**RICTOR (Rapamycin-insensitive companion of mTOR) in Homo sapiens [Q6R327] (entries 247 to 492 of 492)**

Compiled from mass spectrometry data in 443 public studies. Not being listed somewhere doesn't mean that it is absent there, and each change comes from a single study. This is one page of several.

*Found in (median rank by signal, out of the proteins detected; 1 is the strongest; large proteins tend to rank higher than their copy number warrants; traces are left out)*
• NCI-H1568 cells	rank 4400 of 7200 (1 study)
• cerebral organoids	rank 4600 of 7800 (1 study)
• HEK293 cells	rank 4600 of 7900 (16 studies, middle half 3100 to 5000)
• OPM-2 cells	rank 4700 of 8100 (1 study)
• LNCaP cells	rank 4200 of 6300 (3 studies, 2800 to 6100)
• H1299 cells	rank 4600 of 7500 (2 studies, 4000 to 5200)
• myocardium	rank 4100 of 6000 (1 study)
• COR-L24 cells	rank 4900 of 8500 (1 study)
• metastatic pancreatic ductal adenocarcinoma tumor	rank 4400 of 7000 (1 study)
• liver	rank 4100 of 6000 (3 studies, 2100 to 4700)
• RCC4 cells	rank 4200 of 6300 (1 study)
• TT cells	rank 4800 of 8100 (1 study)
• HAP1 cells	rank 4900 of 8600 (3 studies, 3100 to 5000)
• LP-1 cells	rank 4800 of 8100 (1 study)
• GP2d cells	rank 4200 of 6200 (1 study)
• Caco-2 cells (Homo sapiens with Severe acute respiratory syndrome coronavirus 2)	rank 4200 of 6300 (2 studies, 3700 to 4800)
• hepatic stellate cells	rank 4300 of 6400 (1 study)
• HT-1080 cells	rank 4900 of 8500 (2 studies, 4600 to 5300)
• trophectoderm-like cells	rank 5000 of 8600 (1 study)
• enteroids	rank 4300 of 6300 (1 study)
• pericytes	rank 4400 of 6500 (1 study)
• kidney cortex	rank 4300 of 6200 (1 study)
• prefrontal cortex	rank 5000 of 8500 (1 study)
• pericytes (Homo sapiens with Severe acute respiratory syndrome coronavirus 2)	rank 4400 of 6500 (1 study)
• iPSC-derived dopaminergic neurons	rank 5100 of 8800 (1 study)
• SK-N-BE(2) cells	rank 4800 of 7600 (1 study)
• NCI-H660 cells	rank 5300 of 9500 (1 study)
• HMC3 cells	rank 5000 of 8100 (2 studies, 4300 to 5600)
• MV4-11 cells	rank 5000 of 8100 (2 studies, 4400 to 5500)
• pericytes (Homo sapiens with Human immunodeficiency virus 1 with Severe acute respiratory syndrome coronavirus 2)	rank 4500 of 6500 (1 study)
• iPSC-derived endothelial cells	rank 4600 of 6700 (1 study)
• GSC456 glioblastoma stem cells	rank 4700 of 7000 (1 study)
• transplanted colon organoids	rank 4600 of 6700 (1 study)
• SW480 cells	rank 5000 of 7900 (3 studies, 4100 to 6200)
• KYSE-270 cells	rank 5200 of 8300 (1 study)
• LNCaP AI cells	rank 4700 of 6700 (1 study)
• SW1463 cells	rank 5300 of 8600 (1 study)
• Flp-In T-REx 293 cells	rank 5200 of 8300 (1 study)
• foreskin fibroblasts	rank 4900 of 7200 (1 study)
• SK-MEL-2 cells	rank 5200 of 8000 (1 study)
• articular chondrocytes	rank 4900 of 7200 (1 study)
• prostate cancer organoids	rank 4900 of 7100 (1 study)
• MEG-01 cells	rank 5000 of 7400 (1 study)
• medulloblastoma	rank 5400 of 8200 (1 study)
• HEK293 Flp-In cells	rank 5500 of 8400 (1 study)
• medulloblastoma tumor	rank 5500 of 8300 (1 study)
• ovarian tumor	rank 5500 of 8100 (2 studies, 5100 to 5900)
• endothelial colony forming cells	rank 5600 of 8300 (1 study)
• iPSC-derived cardiomyocytes	rank 6400 of 11000 (1 study)
• prostate cancer cells	rank 6000 of 9600 (1 study)
• colorectal tumor	rank 6300 of 10000 (1 study)
• iPSC-derived macrophages	rank 6300 of 9100 (1 study)

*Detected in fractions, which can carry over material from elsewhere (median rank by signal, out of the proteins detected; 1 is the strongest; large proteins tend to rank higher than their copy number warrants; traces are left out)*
• glioblastoma cells, mitochondria-associated membranes	rank 760 of 7500 (1 study)
• fibroblasts, organelles (Homo sapiens with Murine respirovirus)	rank 960 of 6700 (1 study)
• fibroblasts, organelles	rank 1000 of 6700 (1 study)
• fibroblasts, cytosol (Homo sapiens with Murine respirovirus)	rank 1200 of 5900 (1 study)
• fibroblasts, cytosol	rank 1300 of 6100 (1 study)
• plasma cells, cell surface	rank 1000 of 3500 (1 study)
• Huh7 cells, cytoplasm	rank 1400 of 5700 (1 study)
• metastatic melanoma tissue, extracellular vesicles	rank 1500 of 6000 (1 study)
• LAPC-4 cells, extracellular vesicles	rank 1600 of 5600 (1 study)

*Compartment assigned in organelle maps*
• nucleus (UniProt gives cell membrane and endoplasmic reticulum)	U2OS cells, THP-1 cells, CFBE41o- cells
• cytosol, including cytoskeleton (UniProt gives cell membrane and endoplasmic reticulum)	HCC827 cells, MCF7 cells, NCI-H322 cells
• cytosol (UniProt gives cell membrane and endoplasmic reticulum)	NCI-H1975 cells, NCI-H2009 cells, NCI-H727 cells

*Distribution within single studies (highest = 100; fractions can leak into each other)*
• OCI-AML3 cells 100, SET-2 cells 42, RS4;11 cells 27, NB4 cells 27, down to Mono-Mac-6 cells 7
• CAL-33 cells 100, Jurkat cells 83, HEK293T cells 50, SK-N-AS cells 46
• NCI-H1975 cells 100, LPS141 cells 73, A431 cells 70, SK-MEL-147 cells 62, down to SK-MEL-2 cells 32
• HPAC cells 100, Panc 10.05 cells 63, AsPC-1 cells 54, PANC-1 cells 49, down to MIA PaCa-2 cells 21
• fractions of MDA-MB-231 cells: blebbisomes 100, small extracellular vesicles 82, motile vesicles 74, large extracellular vesicles 43

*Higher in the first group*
• cultured human cells; FBL knockdown vs scrambled control, 96 h: 1.5x (n=3)
• human neural stem cells differentiated in culture for 14 days vs human neural stem cells in culture; 14 days of differentiation (PBS) vs undifferentiated: 1.8x (n=3)
• FACS-sorted erythroid cells from in vitro differentiation of human CD34+ hematopoietic stem and progenitor cells; late basophilic stage vs proerythroblast/early basophilic stage: 1.6x (n=4)
• FACS-sorted erythroid cells from in vitro differentiation of human CD34+ hematopoietic stem and progenitor cells; polychromatophilic stage vs late basophilic stage: 2.1x (n=4)
• microdissected parenchymal regions of pancreas from pancreatic ductal adenocarcinoma patients; neoplastic parenchyma vs histologically healthy acinar parenchyma: 2.3x (n=9)
• human HEK293 cells; ATP5F1B knockout vs wild type: 1.6x (n=3)
• human HEK293T cells; HBO1 overexpression vs empty vector: quantified only in HBO1 overexpression (n=3)
• human iPSC-derived cardiomyocytes; day 60 vs day 5 of maturation, wild type: 3.4x (n=3)
• human iPSC-derived cardiomyocytes; day 60 vs day 5 of maturation, cTnC D65A mutant: 3.4x (n=3)
• human induced pluripotent stem cells differentiated into keratinocytes in culture; day 17 of differentiation vs day 0: 1.5x (n=5)
• human KOLF2.1J iPSCs differentiated into neurons in culture; day 7 of neuronal differentiation vs undifferentiated iPSCs: 1.6x (n=5)
• human KOLF2.1J iPSCs differentiated into neurons in culture; day 10 of neuronal differentiation vs undifferentiated iPSCs: 1.8x (n=5)
• human KOLF2.1J iPSCs differentiated into neurons in culture; day 14 of neuronal differentiation vs undifferentiated iPSCs: 2.1x (n=5)
• human KOLF2.1J iPSCs differentiated into neurons in culture; day 21 of neuronal differentiation vs undifferentiated iPSCs: 1.9x (n=5)
• human NGN3-inducible iPSC-derived neurons (NGN3m line) differentiated in culture; day 5 vs day 0 of doxycycline-induced NGN3 differentiation: 1.7x (n=3)
• human NGN3-inducible iPSC-derived neurons (NGN3m line) differentiated in culture; day 5 vs day 3 of doxycycline-induced NGN3 differentiation: 1.9x (n=3)
• human K029A melanoma cells; chronic BRAF-inhibitor resistant vs parental, both DMSO-treated: 1.5x (n=3)
• immortalized human KM155C25 skeletal muscle satellite cells; differentiation day 3 (72 h) vs proliferating myoblasts (day -1): 1.5x (n=3)
• immortalized human KM155C25 skeletal muscle satellite cells; differentiation day 4 (96 h) vs proliferating myoblasts (day -1): 1.6x (n=3)
• human MCF7 breast cancer cells; STARD7 shRNA knockdown vs control shRNA: 2x (n=3)
• human MCF7 breast cancer cells; long-term estrogen-deprived (LTED) cells in their own estrogen-free medium vs parental cells in normal medium: 1.6x (n=3)
• human MCF7 breast cancer cells; tamoxifen-resistant (TAMR) cells with 4-hydroxytamoxifen vs parental cells in normal medium: 1.8x (n=3)
• human MCF7 breast cancer cells; long-term estrogen deprivation vs parental regular medium: 1.8x (n=3)
• human NB1 neuroblastoma cells; ALKAL2 with lorlatinib vs ALKAL2 alone, 24 h: 1.6x (n=2)
• laser-microdissected cells from formalin-fixed prostate tissue of a patient with signet ring cell carcinoma; signet ring carcinoma cells vs non-cancerous epithelial cells: 2x (n=3)
• human ReNcell neural stem cells differentiated into neurons; day 18 vs day 0 of neuronal induction, 3D culture: 1.4x (n=2)
• human SKOV3-IP1 ovarian cancer cells; 500 nM decitabine vs untreated: 2.2x (n=3)
• human U1 promonocytic cells latently infected with HIV-1; prostratin vs untreated: 1.4x (n=3)
• human U937 promonocytic cells; prostratin vs untreated: 1.4x (n=3)

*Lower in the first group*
• human A375 melanoma cells; gemcitabine (20 nM, 24 h) vs untreated: 2.6x (n=3)
• human A673 Ewing sarcoma cells with doxycycline-inducible EWSR1-FLI1 shRNA; doxycycline-induced EWSR1-FLI1 knockdown vs untreated: 1.7x (n=3)
• primary B cells isolated from human peripheral blood and cultured; EBV infection (4 days) vs uninfected: 1.4x (n=3)
• primary B cells isolated from human peripheral blood and cultured; EBV infection (7 days) vs uninfected: 1.4x (n=3)
• primary B cells isolated from human peripheral blood and cultured; EBV infection (14 days) vs uninfected: 1.5x (n=3)
• primary B cells isolated from human peripheral blood and cultured; EBV infection (28 days) vs uninfected: 1.4x (n=3)
• 10-week cortical organoids differentiated from human induced pluripotent stem cells vs human induced pluripotent stem cells (UCLiOO017-A-1 line); cortical organoids (IDMA medium) vs undifferentiated iPSCs: 2.6x (n=3)
• 10-week cortical organoids differentiated from human induced pluripotent stem cells vs human induced pluripotent stem cells (UCLiOO017-A-1 line); cortical organoids (BrainPhys medium) vs undifferentiated iPSCs: 2.4x (n=3)
• CT5-3hTERT cancer-associated fibroblast spheroids; everolimus vs DMSO: 1.6x (n=3)
• human HEK293T cells; MG132 vs DMSO in cysteine-free medium: 1.6x (n=4)
• human HT-29 colorectal adenocarcinoma cells; 25 µM mitragynine (24 h) vs DMSO vehicle: quantified only in vehicle control (n=5)
• human Huh7.5 hepatoma cells transduced with lentivirus; Zika virus infection vs mock, in empty-vector control cells: 1.9x (n=4)
• proliferative early-passage human IMR90 lung fibroblasts; DMAG-17 (3 days) vs untreated: 1.7x (n=3)
• H9 human embryonic stem cells differentiating into induced neurons by NGN2 induction; day 12 vs day 0 of neuronal differentiation: 1.3x (n=2)
• human MDA-MB-231 breast cancer cells; actinomycin D (18 h) vs untreated: 1.5x (n=5)
• human PaTu-8902 pancreatic cancer cells; 500 nM brequinar (7 days) vs DMSO: 1.5x (n=3)
• human PaTu-8902 pancreatic cancer cells; 5 uM brequinar (7 days) vs DMSO: 1.3x (n=3)
• human U251 glioblastoma cells under continuous temozolomide treatment; temozolomide for 6 days vs untreated: 1.6x (n=5)
• chromatin fraction of human U2OS cells; H2O2 (60 min) vs untreated: quantified only in untreated (n=4)

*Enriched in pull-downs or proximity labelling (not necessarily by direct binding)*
• anti-FLAG pull-downs from human 293GP cells; FLAG-RSK3 pull-down vs empty FLAG vector pull-down: quantified only in FLAG-RSK3 (n=3)
• PhastID proximity-labeling streptavidin pull-downs from human A549 cells; wild-type KRAS PhastID pull-down vs no-bait control: 68x (n=3)
• PhastID proximity-labeling streptavidin pull-downs from human A549 cells; KRAS G12C PhastID pull-down vs no-bait control: 57x (n=3)
• PhastID proximity-labeling streptavidin pull-downs from human A549 cells; KRAS G12D PhastID pull-down vs no-bait control: 46x (n=3)
• PhastID proximity-labeling streptavidin pull-downs from human A549 cells; KRAS G12V PhastID pull-down vs no-bait control: 23x (n=3)
• anti-FLAG pull-downs from human BT-12 atypical teratoid rhabdoid tumor cells; 3xFLAG-AMBRA1 pull-down vs 3xFLAG alone: quantified only in BT12 AMBRA1 (n=5)
• anti-FLAG pull-downs from human BT-12 atypical teratoid rhabdoid tumor cells; 3xFLAG-AMBRA1 pull-down vs 3xFLAG alone, both with pevonedistat: quantified only in BT12 AMBRA1 inhibitor (n=5)
• streptavidin pull-downs from human cells expressing MyrPalm-BirA* vs streptavidin pull-downs from human cells expressing BirA*; MyrPalm-BirA* with biotin vs non-targeted BirA*: quantified only in MyrPalm plus biotin (n=3)
• anti-HA pull-downs from human cultured cells arrested in mitosis with nocodazole and treated with BI-2536; PLK1-3HA pull-down vs control pull-down: 4.6x (n=6)
• streptavidin bead pull-downs from lysates of differentiated human KM571 muscle cells; tcDNA TSB-C1 pull-down vs beads alone: quantified only in tcDNA TSB-C1 (n=3)
• anti-IGF2BP3 or control IgG immunoprecipitates from human HCT116 cells; anti-IGF2BP3 pull-down vs control IgG, DMSO vehicle: 19x (n=3)
• anti-IGF2BP3 or control IgG immunoprecipitates from human HCT116 cells; anti-IGF2BP3 pull-down with RNase wash vs control IgG, DMSO vehicle: 28x (n=3)
• anti-HA immunoprecipitates from human HEK293 cells stably expressing GFP or HA-tagged mouse iRhom2; wild-type iRhom2-3xHA pull-down vs GFP control: quantified only in wild-type iRhom2 (n=3)
• streptavidin pull-downs from human Flp-In T-REx HEK293 cells expressing BirA* fusion proteins, treated with tetracycline and biotin; EPHB6-BirA*-FLAG pull-down vs YFP-BirA*-FLAG control: 28x (n=3)
• anti-FLAG pull-downs from human HEK293 cells transfected with FLAG-tagged constructs; FLAG-POLR3B wild type pull-down vs empty FLAG vector, both with riluzole: quantified only in WT riluzole (n=3)
• anti-FLAG pull-downs from human HEK293 cells stably expressing FLAG-HA-EPOP vs anti-FLAG pull-downs from human HEK293 cells stably expressing FLAG-HA-GFP; EPOP C-terminal mutant pull-down vs GFP alone: quantified only in EPOP Cterm mutant (n=4)
• APEX2 proximity-labelling streptavidin pull-downs from human HEK293 Flp-In T-REx cells; APEX2-ULK1 vs APEX2 alone, both with non-targeting siRNA: 4.2x (n=3)
• APEX2 proximity-labelling streptavidin pull-downs from human HEK293 Flp-In T-REx cells; APEX2-ULK1 vs APEX2 alone, both with FIP200 siRNA: 2.3x (n=3)
• anti-GFP pull-downs from human HEK293 cells transfected with GFP or GFP-Scribble; GFP-Scribble pull-down vs GFP alone: 3x (n=3)
• anti-FLAG pull-downs from human HEK293T cells; FLAG-SCRIB pull-down vs control pull-down: 20x (n=9)
• anti-GFP pull-downs from human HEK293T cells transiently expressing GFP-fusion proteins; GFP-TRIB2 pull-down vs GFP alone: quantified only in TRIB2 (n=3)
• streptavidin pull-downs from human HEK293T cells; miniTurbo-CSNK1G1 (30 min biotin) vs miniTurbo-V5 alone (60 min biotin): quantified only in CK1γ1 bait (n=3)
• streptavidin pull-downs from human HEK293T cells; miniTurbo-CSNK1G3 (30 min biotin) vs miniTurbo-V5 alone (60 min biotin): quantified only in CK1γ3 bait (n=3)
• streptavidin pull-downs from human HEK293 T-REx cells expressing BirA*-FLAG fusions, induced with tetracycline and treated with biotin; EPHA2-BirA*-FLAG BioID vs YFP-BirA*-FLAG control: 36x (n=3)
• streptavidin pull-downs of biotinylated proteins from human HEK293 T-REx cells expressing miniTurboID-V5; PRICKLE2 miniTurboID vs miniTurboID alone: 3.4x (n=5)
• streptavidin pull-downs with biotinylated monobodies from human K562 cell lysate; AS25 monobody pull-down vs HA4 Y87A control monobody pull-down: 11x (n=3)
• streptavidin pull-downs with biotinylated monobodies from human K562 cell lysate; D-DAM21 pull-down vs L-DAM21 pull-down: 2.5x (n=3)
• anti-GFP pull-downs from human MDA-MB-231 breast cancer cells stably expressing GFP or GFP-PRICKLE1; GFP-PRICKLE1 pull-down vs GFP alone: quantified only in GFP-PRICKLE1 (n=2)
• streptavidin pull-downs of biotinylated proteins from human MRC-5/hTERT lung fibroblasts expressing TurboID fusions; TYK2-TurboID vs TurboID-GFP-NES, both with IFN-α2 for 20 min: 6.4x (n=3)
• streptavidin pull-downs of biotinylated proteins from human MRC-5/hTERT lung fibroblasts expressing TurboID fusions; TYK2-TurboID vs TurboID-GFP-NES, both with IFN-α2 for 120 min: 7x (n=3)
• streptavidin pull-downs of biotinylated proteins from human RKO cells expressing TurboID-TRIM52 vs streptavidin pull-downs of biotinylated proteins from human RKO cells expressing TurboID-EGFP; TurboID-TRIM52 pull-down vs TurboID-EGFP pull-down, both untreated: 3.2x (n=3)
• streptavidin pull-downs of biotinylated proteins from human RPE1 cells stably expressing mCherry-p62; miniTurbo-mCherry-p62 proximity labelling vs mCherry-p62 without miniTurbo: 2x (n=4)
• anti-HA pull-downs from human SH-SY5Y cells stably expressing HA-FLAG-tagged proteins; HA-FLAG-CCNF pull-down vs HA-FLAG-TBC1D7 pull-down: quantified only in CCNF bait (n=3)
• anti-Flag pull-downs from human SW620 colorectal cancer cells; SLAP-Flag pull-down vs control pull-down: 3.9x (n=3)
• pull-downs from nuclear and chromatin lysates of human THP-1 cells; CDK11 pull-down vs rabbit IgG, DMSO-treated cells: quantified only in CDK11 DMSO (n=3)

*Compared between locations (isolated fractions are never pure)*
• Homo sapiens A549 cells; late vs early endosomes, infected without amphotericin B: 1.8x lower (n=3)
• Homo sapiens CD4+ T cells; nucleus vs cytosol, resting cells: 2.3x lower (n=3)
• Homo sapiens CD4+ T cells; membrane/organelle fraction vs cytosol, resting cells: 1.7x lower (n=3)
• human neural stem cells; nucleus vs cytosol: 1.8x lower (n=4)
• Homo sapiens; RKO cells vs iPSCs: 1.4x higher (n=3)
• Homo sapiens; skull vs vertebra: 3.2x higher (n=15)
• human SW620 colorectal cancer cells; small extracellular vesicles vs cell lysate: quantified only in SW620 sEV (n=3)
• human SW620 colorectal cancer cells; large extracellular vesicles vs cell lysate: quantified only in SW620 lEV (n=3)

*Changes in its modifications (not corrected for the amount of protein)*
• K1334 GlyGly(K) remnant of ubiquitin and ISG15 conjugation (Q6R327): lipid droplets isolated from oleic acid-treated, Mycobacterium tuberculosis-infected human THP-1 macrophages; ISG15 knockdown vs control: quantified only in Control (n=3)
• S1101 phosphorylation (Q6R327): human cardiac myocytes (HCM) in culture; 10% serum (10 min) vs untreated: 1.6x higher (n=4)
• S1138 phosphorylation (Q6R327): human BL-2 Burkitt lymphoma cells; 30 min anti-IgM stimulation vs unstimulated, both with DMSO solvent: 1.3x higher (n=2)
• S1138 phosphorylation (Q6R327): human BL-2 Burkitt lymphoma cells; rapamycin vs DMSO, both with anti-IgM: 2x lower (n=2)
• S1144 phosphorylation (Q6R327): human HaCaT cells; 10% serum (10 min) vs untreated: 2.7x lower (n=4)
• S1174 and/or S1177 phosphorylation (Q6R327): human BL-2 Burkitt lymphoma cells; 30 min anti-IgM stimulation vs unstimulated, both with DMSO solvent: 1.6x lower (n=2)
• S1174 and/or S1177 phosphorylation (Q6R327): human foreskin fibroblast HFF-1 cells; monkeypox virus infection (12 h) vs mock: 1.7x lower (n=5)
• S1174 and/or S1177 phosphorylation (Q6R327): human foreskin fibroblast HFF-1 cells; monkeypox virus infection (24 h) vs mock: 1.6x lower (n=5)
• S1177 phosphorylation (Q6R327): human HCT116 cells; Salmonella infection (30 min) vs uninfected: 1.6x lower (n=3)
• S1177 phosphorylation (Q6R327): human RPE-1 retinal pigment epithelial cells; DYRK1A(WT)-SFB overexpression vs parental: 1.5x higher (n=4)
• S1199 phosphorylation (Q6R327): human MIA PaCa-2 pancreatic cancer cells; MRTX1257 (24 h) vs DMSO: 1.5x higher (n=4)
• S1219 phosphorylation (Q6R327): human ACHN kidney cancer cells with RICTOR shRNA vs human ACHN kidney cancer cells with scrambled shRNA; RICTOR shRNA vs scrambled shRNA, both not irradiated: quantified only in scrambled control (n=4)
• S1219 phosphorylation (Q6R327): human HaCaT cells; 10% serum (10 min) vs untreated: 19x higher (n=4)
• S1235 phosphorylation (Q6R327): human cardiac myocytes (HCM) in culture; 10% serum (10 min) vs untreated: 95x lower (n=4)
• S1235 phosphorylation (Q6R327): human ML-1 cells; 10% serum (10 min) vs untreated: 5.3x lower (n=4)
• S1284 phosphorylation (Q6R327): human cardiac myocytes (HCM) in culture; 10% serum (10 min) vs untreated: 6.2x higher (n=4)
• S1284 phosphorylation (Q6R327): human DLD-1 cells; 10% serum (10 min) vs untreated: 3.7x higher (n=4)
• S1284 phosphorylation (Q6R327): human HaCaT cells; 10% serum (10 min) vs untreated: 1.9x higher (n=4)
• S1284 phosphorylation (Q6R327): human ML-1 cells; 10% serum (10 min) vs untreated: 14x higher (n=4)
• S1284 phosphorylation (Q6R327): human skin-derived mast cells cultured from skin; SCF (8 min) vs untreated: 2.6x higher (n=3)
• S1284 phosphorylation (Q6R327): human skin-derived mast cells cultured from foreskin tissue; SCF (8 min) vs untreated: 2.6x higher (n=3)
• S1286 phosphorylation (Q6R327): human HepG2 cells; 10% serum (10 min) vs untreated: 22x higher (n=4)
• S1313 phosphorylation (Q6R327): human ACHN kidney cancer cells with RICTOR shRNA vs human ACHN kidney cancer cells with scrambled shRNA; RICTOR shRNA vs scrambled shRNA, both after ionizing irradiation: quantified only in scrambled IR (n=4)
• S1313 phosphorylation (Q6R327): human cardiac myocytes (HCM) in culture; 10% serum (10 min) vs untreated: 15x lower (n=4)
• S1313 phosphorylation (Q6R327): human DLD-1 cells; 10% serum (10 min) vs untreated: 3.8x lower (n=4)
• S1313 phosphorylation (Q6R327): human HaCaT cells; 10% serum (10 min) vs untreated: 3.3x lower (n=4)
• S1313 phosphorylation (Q6R327): human ML-1 cells; 10% serum (10 min) vs untreated: 3.1x lower (n=4)
• S1346 phosphorylation (Q6R327): human cardiac myocytes (HCM) in culture; 10% serum (10 min) vs untreated: 1.8x lower (n=4)
• S1353 phosphorylation (Q6R327): human cardiac myocytes (HCM) in culture; 10% serum (10 min) vs untreated: 2.4x higher (n=4)
• S1353 phosphorylation (Q6R327): human ML-1 cells; 10% serum (10 min) vs untreated: 1.8x higher (n=4)
• S1385 phosphorylation (Q6R327): human 5637 bladder cancer cells; hypoxia and glucose deprivation vs normoxia and glucose-replete: 3.3x higher (n=3)
• S1385 phosphorylation (Q6R327): human Jurkat T cells; activation for 18 h vs unstimulated: 2.1x lower (n=3)
• S1385 phosphorylation (Q6R327): human PANC-1 pancreatic carcinoma cells; vvDD-IL2 vaccinia virus infection vs mock: 1.3x lower (n=4)
• S1385 phosphorylation (Q6R327): human skin-derived mast cells cultured from skin; SCF (8 min) vs untreated: 2.3x lower (n=3)
• S1385 phosphorylation (Q6R327): human U251 glioblastoma cells; 10 µM ALGERNON (72 h) vs untreated: 1.6x lower (n=4)
• S1385 and/or S1388 phosphorylation (Q6R327): human OVCAR5 ovarian cancer cells; cisplatin for 24 h vs untreated, V5 control cells: 1.8x higher (n=4)
• S1385 and/or S1388 phosphorylation (Q6R327): human OVCAR5 ovarian cancer cells; cisplatin for 24 h vs untreated, V5-CT45 cells: 2.1x higher (n=4)
• S1388 phosphorylation (Q6R327): human Jurkat T cells; activation for 18 h vs unstimulated: 2.1x lower (n=3)
• S1388 phosphorylation (Q6R327): human PANC-1 pancreatic carcinoma cells; vvDD-IL2 vaccinia virus infection vs mock: 1.4x lower (n=4)
• S1388 phosphorylation (Q6R327): human retinal pigment epithelial cells; okadaic acid vs untreated: 1.4x higher (n=3)
• S1396 phosphorylation (Q6R327): human BT-474 cells; 10% serum (10 min) vs untreated: 1.7x higher (n=4)
• S1396 phosphorylation (Q6R327): human cardiac myocytes (HCM) in culture; 10% serum (10 min) vs untreated: 5x higher (n=4)
• S1396 phosphorylation (Q6R327): human HCT116 cells; Salmonella infection (30 min) vs uninfected: 1.8x higher (n=3)
• S1396 phosphorylation (Q6R327): human HCT116 cells; Salmonella infection for 2 h vs 30 min: 1.8x lower (n=3)
• S1396 phosphorylation (Q6R327): human ML-1 cells; 10% serum (10 min) vs untreated: 3.3x higher (n=4)
• S1411 phosphorylation (Q6R327): human OVCAR5 ovarian cancer cells; cisplatin for 24 h vs untreated, V5-CT45 cells: 1.8x higher (n=4)
• S1479 phosphorylation (Q6R327): human cardiac myocytes (HCM) in culture; 10% serum (10 min) vs untreated: 5.3x higher (n=4)
• S1591 phosphorylation (Q6R327): washed blood platelets from healthy adult volunteers; CRP-XL (10 µg/ml, 5 min) vs resting: 1.6x lower (n=5)
• S1591 phosphorylation (Q6R327): human cardiac myocytes (HCM) in culture; 10% serum (10 min) vs untreated: 3x lower (n=4)
• S1591 phosphorylation (Q6R327): human HepG2 cells; 10% serum (10 min) vs untreated: 1.6x lower (n=4)
• S1591 phosphorylation (Q6R327): human ML-1 cells; 10% serum (10 min) vs untreated: 33x lower (n=4)
• S1591 phosphorylation (Q6R327): human OVCAR5 ovarian cancer cells; cisplatin for 24 h vs untreated, V5-CT45 cells: 2.2x lower (n=4)
• S1591 phosphorylation (Q6R327): human PANC-1 pancreatic carcinoma cells; vvDD-IL2 vaccinia virus infection vs mock: 2x lower (n=4)
• S1591 phosphorylation (Q6R327): human pancreatic ductal adenocarcinoma cells; copanlisib (24 h) vs vehicle control (24 h): 2.5x lower (n=3)
• S1591 phosphorylation (Q6R327): human pancreatic ductal adenocarcinoma cells; copanlisib plus subasumstat (24 h) vs vehicle control (24 h): 2.8x lower (n=3)
• S1591 phosphorylation (Q6R327): human pluripotent stem cells differentiating into cerebral organoids; 4 days vs 0 min of differentiation: 1.4x higher (n=4)
• S1591 phosphorylation (Q6R327): human pluripotent stem cells differentiating into cerebral organoids; 8 days vs 0 min of differentiation: 1.3x higher (n=4)
• S21 phosphorylation (Q6R327): human ACHN kidney cancer cells with RICTOR shRNA vs human ACHN kidney cancer cells with scrambled shRNA; RICTOR shRNA vs scrambled shRNA, both not irradiated: 6.2x lower (n=4)
• S21 phosphorylation (Q6R327): human PANC-1 pancreatic carcinoma cells; vvDD-IL2 vaccinia virus infection vs mock: 1.4x lower (n=4)
• S21 phosphorylation (Q6R327): human pluripotent stem cells differentiating into cerebral organoids; 4 days vs 0 min of differentiation: 1.3x lower (n=4)
• T1103 phosphorylation (Q6R327): human D425 medulloblastoma cells; Prostetin (250 nM, 1 h) vs DMSO, both stimulated with bFGF: 1.5x lower (n=3)
• T1103 phosphorylation (Q6R327): human HCT116 cells; Salmonella infection (30 min) vs uninfected: 2.7x lower (n=3)
• T1103 phosphorylation (Q6R327): human HCT116 cells; Salmonella infection for 2 h vs 30 min: 1.6x higher (n=3)
• T1135 phosphorylation (Q6R327): human A549 cells; HBSS starvation (1 h) vs fed DMEM: 2.5x lower (n=6)
• T1135 phosphorylation (Q6R327): human A549 cells; rapamycin (1 h) vs untreated in DMEM: 3x lower (n=6)
• T1135 phosphorylation (Q6R327): human cardiac myocytes (HCM) in culture; 10% serum (10 min) vs untreated: 2x higher (n=4)
• T1135 phosphorylation (Q6R327): human DLD-1 cells; 10% serum (10 min) vs untreated: 2.7x higher (n=4)
• T1135 phosphorylation (Q6R327): human HaCaT cells; 10% serum (10 min) vs untreated: 23x higher (n=4)
• T1135 phosphorylation (Q6R327): human MIA PaCa-2 cells; 10% serum (10 min) vs untreated: 1.9x higher (n=4)
• T1135 phosphorylation (Q6R327): human ML-1 cells; 10% serum (10 min) vs untreated: 2.1x higher (n=4)
• T1135 phosphorylation (Q6R327): differentiated human SGBS adipocytes at day 12; 2 µM rosiglitazone vs solvent control: 22x higher (n=4)
• T1135 phosphorylation (Q6R327): human skin-derived mast cells cultured from skin; SCF (8 min) vs untreated: quantified only in SCF 8 min (n=3)
• T1135 phosphorylation (Q6R327): human skin-derived mast cells cultured from skin; SCF (30 min) vs untreated: quantified only in SCF 30 min (n=3)
• T1135 phosphorylation (Q6R327): human skin-derived mast cells cultured from foreskin tissue; SCF (8 min) vs untreated: quantified only in SCF 8 min (n=3)
• T1135 phosphorylation (Q6R327): human skin-derived mast cells cultured from foreskin tissue; SCF (30 min) vs untreated: quantified only in SCF 30 min (n=3)
• T1198 phosphorylation (Q6R327): human HaCaT cells; 10% serum (10 min) vs untreated: 32x higher (n=4)
• T1222 phosphorylation (Q6R327): human HEK293 cells; 14H SGK inhibitor vs DMSO, both with IGF1: 1.6x lower (n=3)
• T1295 phosphorylation (Q6R327): human BT-474 cells; 10% serum (10 min) vs untreated: 3.2x lower (n=4)
• T1295 phosphorylation (Q6R327): human cardiac myocytes (HCM) in culture; 10% serum (10 min) vs untreated: 1700x lower (n=4)
• T1295 phosphorylation (Q6R327): human DLD-1 cells; 10% serum (10 min) vs untreated: 20x lower (n=4)
• T1295 phosphorylation (Q6R327): human ML-1 cells; 10% serum (10 min) vs untreated: 920x lower (n=4)
• T1332 phosphorylation (Q6R327): human cardiac myocytes (HCM) in culture; 10% serum (10 min) vs untreated: 1.8x lower (n=4)
• T1332 phosphorylation (Q6R327): human D425 medulloblastoma cells; Prostetin (250 nM, 1 h) vs DMSO, both stimulated with bFGF: 2.1x lower (n=3)
• T1472 phosphorylation (Q6R327): human RPE-1 retinal pigment epithelial cells; DYRK1A(WT)-SFB overexpression vs parental: 1.3x higher (n=4)
• Y1330 phosphorylation (Q6R327): human K562 chronic myeloid leukemia cells and their imatinib-resistant derivative ImR; imatinib vs untreated in K562: 1.7x lower (n=4)
• Y1386 phosphorylation (Q6R327): washed blood platelets from healthy adult volunteers; CRP-XL (10 µg/ml, 5 min) vs resting: 1.7x lower (n=5)